**Rattus norvegicus Prostatic spermine-binding protein (Sbp)**

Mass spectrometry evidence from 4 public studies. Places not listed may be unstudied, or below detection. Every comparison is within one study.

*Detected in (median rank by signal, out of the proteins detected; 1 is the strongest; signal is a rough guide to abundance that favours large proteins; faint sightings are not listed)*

prostate	rank 13 of 3900 (1 study)
urine	rank 27 of 1900 (1 study)
saliva	rank 110 of 360 (1 study)

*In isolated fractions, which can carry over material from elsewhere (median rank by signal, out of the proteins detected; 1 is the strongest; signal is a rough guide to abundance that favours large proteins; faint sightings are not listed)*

urine, extracellular vesicles	rank 110 of 410 (1 study)